Title: Hydrophobic compounds in freeze-dried raw globe tomato (Solanum lycopersicum)

Globe-type tomatoes bought at grocery stores were rinsed, chopped, freeze-dried and ground, and the powder was profiled by reverse-phase liquid chromatography–mass spectrometry in positive mode. This method favours hydrophobic molecules such as membrane lipids, tocopherols, sterols and carotenoids.

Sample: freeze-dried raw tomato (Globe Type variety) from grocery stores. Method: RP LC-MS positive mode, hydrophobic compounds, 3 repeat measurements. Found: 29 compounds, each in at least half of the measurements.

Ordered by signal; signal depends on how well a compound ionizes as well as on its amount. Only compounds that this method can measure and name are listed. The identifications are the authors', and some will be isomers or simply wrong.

alpha-Tocopherol; PA 16:0_18:2 (tentative); PA 18:2_18:2 (tentative); MGDG 18:3_18:3 (tentative); gamma-Tocopherol or beta-Tocopherol; MGDG 18:2_18:2 (tentative); MGDG 18:2/18:3 (tentative); Carotene diol; PA 16:0_18:3 (tentative); MGDG 16:0_18:2 (tentative).
DGDG 16:0/18:2 (tentative); Phytosphingosine; PA 18:2_18:3 (tentative); DGDG 18:3_18:3; Dehydrophytosphingosine (tentative); DGDG 16:0/18:3; DGDG 18:2_18:2 (tentative); DGDG 18:2/18:3 (tentative); MGDG 16:0_18:3 (tentative); PA 18:1_18:2 (tentative).
PG 16:0_18:2; PG 16:0_18:1; PA 18:3_18:3 (tentative); PA 16:0_18:1; delta-Tocopherol; Sphinganine; Stigmasterol; LPA 16:0; Heme.

Alpha-tocopherol leads, and several tocopherol forms appear, including delta-tocopherol at low level. Galactolipids rich in linolenic (18:3) chains, such as MGDG 18:3_18:3, point to plastid membranes, and a dihydroxy carotenoid ('carotene diol') is also present. Many lipid species are tentative annotations. The three replicates are technical repeats of the same ground material, so they do not capture variation between fruits.